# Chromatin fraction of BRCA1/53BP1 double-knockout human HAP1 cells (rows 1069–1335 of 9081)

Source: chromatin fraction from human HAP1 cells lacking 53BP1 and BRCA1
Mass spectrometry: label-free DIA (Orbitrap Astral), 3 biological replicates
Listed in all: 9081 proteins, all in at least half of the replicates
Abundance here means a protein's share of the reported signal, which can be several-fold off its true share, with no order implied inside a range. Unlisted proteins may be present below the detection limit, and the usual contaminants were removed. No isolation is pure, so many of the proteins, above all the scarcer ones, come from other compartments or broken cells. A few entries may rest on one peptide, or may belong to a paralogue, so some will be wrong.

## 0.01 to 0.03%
ACADVL Very long-chain specific acyl-CoA dehydrogenase, mitochondrial
ACOT7 Cytosolic acyl coenzyme A thioester hydrolase
ADGRE5/ADGRE2 Adhesion G protein-coupled receptor E5
ADPGK ADP-dependent glucokinase
AGPS Alkyldihydroxyacetonephosphate synthase, peroxisomal
AHSA1 Activator of 90 kDa heat shock protein ATPase homolog 1
AIMP1 Aminoacyl tRNA synthase complex-interacting multifunctional protein 1
ALDH3A2 Aldehyde dehydrogenase family 3 member A2
ALDH7A1 Alpha-aminoadipic semialdehyde dehydrogenase
ANXA1 Annexin A1
AP2A2 AP-2 complex subunit alpha-2
AQR RNA helicase aquarius
ARCN1 Coatomer subunit delta
ARL1 ADP-ribosylation factor-like protein 1
ARL6IP5 PRA1 family protein 3
ARPC1A Actin-related protein 2/3 complex subunit 1A
ARPC5L Actin-related protein 2/3 complex subunit 5-like protein
ATAD3A ATPase family AAA domain-containing protein 3A
ATN1 Atrophin-1
ATP2B1/ATP2B4/ATP2B3 Plasma membrane calcium-transporting ATPase 1
ATP2B4 Plasma membrane calcium-transporting ATPase 4
ATP5MJ ATP synthase F(0) complex subunit j, mitochondrial
ATP6AP2 Renin receptor
ATP6V1A V-type proton ATPase catalytic subunit A
ATP6V1E1 V-type proton ATPase subunit E 1
ATXN2L/ATXN2 Ataxin-2-like protein
BAG6 Large proline-rich protein BAG6
BZW2 eIF5-mimic protein 1
CAPZA2 F-actin-capping protein subunit alpha-2
CCAR1 Cell division cycle and apoptosis regulator protein 1
CCDC124 Coiled-coil domain-containing protein 124
CDIPT CDP-diacylglycerol--inositol 3-phosphatidyltransferase
CDK5RAP3 CDK5 regulatory subunit-associated protein 3
CHAF1A Chromatin assembly factor 1 subunit A
CHORDC1 Cysteine and histidine-rich domain-containing protein 1
CISD2 CDGSH iron-sulfur domain-containing protein 2
CLPB Mitochondrial disaggregase
CMAS N-acylneuraminate cytidylyltransferase
CNDP2 Cytosolic non-specific dipeptidase
CNP 2',3'-cyclic-nucleotide 3'-phosphodiesterase
COPE Coatomer subunit epsilon
COQ3 Ubiquinone biosynthesis O-methyltransferase, mitochondrial
CORO1B Coronin-1B
CPSF7 Cleavage and polyadenylation specificity factor subunit 7
CTR9 RNA polymerase-associated protein CTR9 homolog
CUL4B/CUL4A Cullin-4B
DARS2 Aspartate--tRNA ligase, mitochondrial
DDX47 Probable ATP-dependent RNA helicase DDX47
DDX51 ATP-dependent RNA helicase DDX51
DERL1 Derlin-1
DHCR7 7-dehydrocholesterol reductase
DHX35 Probable ATP-dependent RNA helicase DHX35
DNAJA3 DnaJ homolog subfamily A member 3, mitochondrial
DPM1 Dolichol-phosphate mannosyltransferase subunit 1
DSTN Destrin
DYNC1H1 Cytoplasmic dynein 1 heavy chain 1
DYNLL1 Dynein light chain 1, cytoplasmic
EDF1 Endothelial differentiation-related factor 1
EFNB1 Ephrin-B1
EIF2AK3 Eukaryotic translation initiation factor 2-alpha kinase 3
EIF3J Eukaryotic translation initiation factor 3 subunit J
EIF5B Eukaryotic translation initiation factor 5B
EIF6 Eukaryotic translation initiation factor 6
EMC2 ER membrane protein complex subunit 2
EMC7 Endoplasmic reticulum membrane protein complex subunit 7
EPHX1 Epoxide hydrolase 1
EPRS1 Bifunctional glutamate/proline--tRNA ligase
ESYT1 Extended synaptotagmin-1
EXOSC9 Exosome complex component RRP45
FAF2 FAS-associated factor 2
FAM98B Protein FAM98B
FARSA Phenylalanine--tRNA ligase alpha subunit
FMR1 Fragile X messenger ribonucleoprotein 1
GET3 ATPase GET3
GFM1 Elongation factor G, mitochondrial
GGH Gamma-glutamyl hydrolase
GLG1 Golgi apparatus protein 1
GNAI2/GNAI3/GNAI1/… Guanine nucleotide-binding protein G(i) subunit alpha-2
GRB2 Growth factor receptor-bound protein 2
GRHPR Glyoxylate reductase/hydroxypyruvate reductase
GRWD1 Glutamate-rich WD repeat-containing protein 1
GSTO1 Glutathione S-transferase omega-1
HK2/HK1/HKDC1/… Hexokinase-2
HLA-B HLA class I histocompatibility antigen, B alpha chain
IGF2BP3 Insulin-like growth factor 2 mRNA-binding protein 3
KDM2A Lysine-specific demethylase 2A
KGD4 Alpha-ketoglutarate dehydrogenase component 4
KIAA2013 Uncharacterized protein KIAA2013
KIF5B/KIF5C/KIF5A Kinesin-1 heavy chain
LIMA1 LIM domain and actin-binding protein 1
LRRC40 Leucine-rich repeat-containing protein 40
MAGT1 Dolichyl-diphosphooligosaccharide--protein glycosyltransferase subunit MAGT1
MAIP1 m-AAA protease-interacting protein 1, mitochondrial
MBOAT7 Membrane-bound acylglycerophosphatidylinositol O-acyltransferase MBOAT7
MESD LRP chaperone MESD
MIS12 Protein MIS12 homolog
MLEC Malectin
MMGT1 ER membrane protein complex subunit 5
MRPL15 Large ribosomal subunit protein uL15m
MRPL19 Large ribosomal subunit protein bL19m
MRPL40 Large ribosomal subunit protein mL40
MRPS2 Small ribosomal subunit protein uS2m
MRPS21 Small ribosomal subunit protein bS21m
MRPS28 Small ribosomal subunit protein bS1m
MRPS7 Small ribosomal subunit protein uS7m
MRPS9 Small ribosomal subunit protein uS9m
MSI2 RNA-binding protein Musashi homolog 2
MTCH2 Mitochondrial carrier homolog 2
MTDH Protein LYRIC
MTX2 Metaxin-2
NARS1 Asparagine--tRNA ligase, cytoplasmic
NDUFA9 NADH dehydrogenase [ubiquinone] 1 alpha subcomplex subunit 9, mitochondrial
NDUFAB1 Acyl carrier protein, mitochondrial
NDUFS5 NADH dehydrogenase [ubiquinone] iron-sulfur protein 5
NFU1 NFU1 iron-sulfur cluster scaffold homolog, mitochondrial
NIP7 60S ribosome subunit biogenesis protein NIP7 homolog
NIPSNAP1 Protein NipSnap homolog 1
NOL6 Nucleolar protein 6
NSF Vesicle-fusing ATPase
NSL1 Kinetochore-associated protein NSL1 homolog
NSRP1 Nuclear speckle splicing regulatory protein 1
NT5DC2 5'-nucleotidase domain-containing protein 2
NUCB1 Nucleobindin-1
NUP160 Nuclear pore complex protein Nup160
NUP35 Nucleoporin NUP35
NUP42 Nucleoporin NUP42
NUP88 Nuclear pore complex protein Nup88
OGFOD1 Prolyl 3-hydroxylase OGFOD1
OSBPL8 Oxysterol-binding protein-related protein 8
PAIP1 Polyadenylate-binding protein-interacting protein 1
PDAP1 28 kDa heat- and acid-stable phosphoprotein
PDCD11 Protein RRP5 homolog
PDCD6IP Programmed cell death 6-interacting protein
PDLIM1 PDZ and LIM domain protein 1
PEX14 Peroxisomal membrane protein PEX14
PHF6 PHD finger protein 6
PLK1 Serine/threonine-protein kinase PLK1
PLS3 Plastin-3
POLR2C DNA-directed RNA polymerase II subunit RPB3
POLR2D DNA-directed RNA polymerase II subunit RPB4
PPHLN1 Periphilin-1
PRKAR1A cAMP-dependent protein kinase type I-alpha regulatory subunit
PRMT9 Protein arginine N-methyltransferase 9
PRPF38B Pre-mRNA-splicing factor 38B
PSMB7 Proteasome subunit beta type-7
PSMC2 26S proteasome regulatory subunit 7
PSMC4 26S proteasome regulatory subunit 6B
PSMD12 26S proteasome non-ATPase regulatory subunit 12
PSMD4 26S proteasome non-ATPase regulatory subunit 4
PSMD7 26S proteasome non-ATPase regulatory subunit 7
PSMD8 26S proteasome non-ATPase regulatory subunit 8
PTK7 Inactive tyrosine-protein kinase 7
PYCR2 Pyrroline-5-carboxylate reductase 2
RAB13/RAB8A/RAB8B/… Ras-related protein Rab-13
RAB21 Ras-related protein Rab-21
RAI1 Retinoic acid-induced protein 1
RBM10 RNA-binding protein 10
RBM12 RNA-binding protein 12
RBM15 RNA-binding protein 15
RBM22 Pre-mRNA-splicing factor RBM22
RER1 Protein RER1
RNF213 E3 ubiquitin-protein ligase RNF213
RPL14 Large ribosomal subunit protein eL14
RPL15 Large ribosomal subunit protein eL15
RPL17 Large ribosomal subunit protein uL22
RPL22 Large ribosomal subunit protein eL22
RPL4 Large ribosomal subunit protein uL4
RPL6 Large ribosomal subunit protein eL6
RPL7 Large ribosomal subunit protein uL30
RPRD2 Regulation of nuclear pre-mRNA domain-containing protein 2
RPS23 Small ribosomal subunit protein uS12
RRM1 Ribonucleoside-diphosphate reductase large subunit
RRP12 RRP12-like protein
RRP36 Ribosomal RNA processing protein 36 homolog
SARS1 Serine--tRNA ligase, cytoplasmic
SCAMP1 Secretory carrier-associated membrane protein 1
SCAMP3 Secretory carrier-associated membrane protein 3
SCARB2 Lysosome membrane protein 2
SIN3A Paired amphipathic helix protein Sin3a
SLC25A11 Mitochondrial 2-oxoglutarate/malate carrier protein
SLTM SAFB-like transcription modulator
SMAP Small acidic protein
SMARCA1 SWI/SNF-related matrix-associated actin-dependent regulator of chromatin subfamily A member 1
SMARCA4 SWI/SNF-related matrix-associated actin-dependent regulator of chromatin subfamily A member 4
SMARCD2 SWI/SNF-related matrix-associated actin-dependent regulator of chromatin subfamily D member 2
SMC5 Structural maintenance of chromosomes protein 5
SNAP29 Synaptosomal-associated protein 29
SPAST Spastin
SPECC1L Cytospin-A
SRM Spermidine synthase
SRPRA Signal recognition particle receptor subunit alpha
STAU1 Double-stranded RNA-binding protein Staufen homolog 1
STIM1 Stromal interaction molecule 1
STMN2 Stathmin-2
STX7 Syntaxin-7
SUCLA2 Succinate--CoA ligase [ADP-forming] subunit beta, mitochondrial
SUCLG2 Succinate--CoA ligase [GDP-forming] subunit beta, mitochondrial
SVIL Supervillin
TBCA Tubulin-specific chaperone A
TBL2 Transducin beta-like protein 2
TM9SF2 Transmembrane 9 superfamily member 2
TMED5 Transmembrane emp24 domain-containing protein 5
TMEM123 Porimin
TMOD3 Tropomodulin-3
TPX2 Targeting protein for Xklp2
TRIM25 E3 ubiquitin/ISG15 ligase TRIM25
TSN Translin
TYMS Thymidylate synthase
UBE2I SUMO-conjugating enzyme UBC9
UBL5 Ubiquitin-like protein 5
UFL1 E3 UFM1-protein ligase 1
UGP2 UTP--glucose-1-phosphate uridylyltransferase
WBP11 WW domain-binding protein 11
XRN2 5'-3' exoribonuclease 2
YIF1B Protein YIF1B
ZC3H14 Zinc finger CCCH domain-containing protein 14
ZNF324/ZNF324B Zinc finger protein 324A

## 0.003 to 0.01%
ACADSB Short/branched chain specific acyl-CoA dehydrogenase, mitochondrial
ADAM15 Disintegrin and metalloproteinase domain-containing protein 15
AHCTF1 Protein ELYS
CCDC12 Coiled-coil domain-containing protein 12
CCDC47 PAT complex subunit CCDC47
CHLSN Protein cholesin
COPA Coatomer subunit alpha
COPB1 Coatomer subunit beta
COX7A2 Cytochrome c oxidase subunit 7A2, mitochondrial
CRNKL1 Crooked neck-like protein 1
CWC22 Pre-mRNA-splicing factor CWC22 homolog
DCP1A mRNA-decapping enzyme 1A
DHX36 ATP-dependent DNA/RNA helicase DHX36
DNAJC5 DnaJ homolog subfamily C member 5
DYNC1LI1 Cytoplasmic dynein 1 light intermediate chain 1
GLOD4 Glyoxalase domain-containing protein 4
GNAQ/GNA11/GNA14 Guanine nucleotide-binding protein G(q) subunit alpha
GOLIM4 Golgi integral membrane protein 4
GSR Glutathione reductase, mitochondrial
GTF2F1 General transcription factor IIF subunit 1
HK1 Hexokinase-1
IMMT MICOS complex subunit MIC60
LARS1 Leucine--tRNA ligase, cytoplasmic
LCLAT1 Lysocardiolipin acyltransferase 1
LUC7L Putative RNA-binding protein Luc7-like 1
MARS1 Methionine--tRNA ligase, cytoplasmic
MAU2 MAU2 chromatid cohesion factor homolog
MCAT Malonyl-CoA-acyl carrier protein transacylase, mitochondrial
MOB1A/MOB1B MOB kinase activator 1A
MRPS5 Small ribosomal subunit protein uS5m
PDS5B Sister chromatid cohesion protein PDS5 homolog B
PRPF6 Pre-mRNA-processing factor 6
RNF20 E3 ubiquitin-protein ligase BRE1A
RPF2 Ribosome production factor 2 homolog
RPL35 Large ribosomal subunit protein uL29
RPL7A Large ribosomal subunit protein eL8
RRM2 Ribonucleoside-diphosphate reductase subunit M2
SDHB Succinate dehydrogenase [ubiquinone] iron-sulfur subunit, mitochondrial
SERPINB9 Serpin B9
SPEN Msx2-interacting protein
SYNJ2BP Synaptojanin-2-binding protein
TARS1 Threonine--tRNA ligase 1, cytoplasmic
TMED4 Transmembrane emp24 domain-containing protein 4
TMX2 Thioredoxin-related transmembrane protein 2
TUT4 Terminal uridylyltransferase 4
TXN2 Thioredoxin, mitochondrial
UBQLN1 Ubiquilin-1
USP9X Ubiquitin carboxyl-terminal hydrolase 9X
VBP1 Prefoldin subunit 3
VKORC1L1 Vitamin K epoxide reductase complex subunit 1-like protein 1